**Kcnj10 (ATP-sensitive inward rectifier potassium channel 10), Rattus norvegicus**

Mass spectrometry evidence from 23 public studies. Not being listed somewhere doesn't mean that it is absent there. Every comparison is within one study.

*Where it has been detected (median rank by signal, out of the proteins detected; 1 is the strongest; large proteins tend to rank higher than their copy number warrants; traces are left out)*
  spinal dorsal horn: no. 340 of 1700 (1 study)
  cerebellar white matter: no. 760 of 4900 (1 study)
  spinal cord: no. 910 of 4900 (3 studies, 840 to 1000)
  trigeminal ganglion: no. 1300 of 4800 (1 study)
  medial prefrontal cortex: no. 1500 of 4500 (1 study)
  cerebellum molecular layer: no. 2000 of 5100 (1 study)
  brain: no. 1700 of 2800 (5 studies, 920 to 1700)
  hippocampus: no. 2300 of 5200 (6 studies, 1100 to 3400)
  nucleus accumbens: no. 2600 of 5900 (2 studies, 2300 to 2800)
  lateral septum: no. 2100 of 3800 (1 study)
  frontal cortex: no. 3000 of 6700 (1 study)
  oligodendrocyte precursor cells: no. 2300 of 3400 (1 study)
  kidney tubules: no. 4000 of 5900 (1 study)
  glomerulus: no. 4100 of 6200 (1 study)
  kidney: no. 4600 of 7600 (2 studies, 4200 to 5000)

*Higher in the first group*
  primary oligodendrocyte precursor cells from neonatal rat cortex, differentiated in culture; 6 days of differentiation vs undifferentiated: 2.5x (n=2)

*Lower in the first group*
  hippocampus of young (1.5-month-old) male rats; NHE6 knockout vs wild type: 1.3x (n=7)
  hippocampus of 8.5-month-old male rats; NHE6 knockout vs wild type: 1.5x (n=7)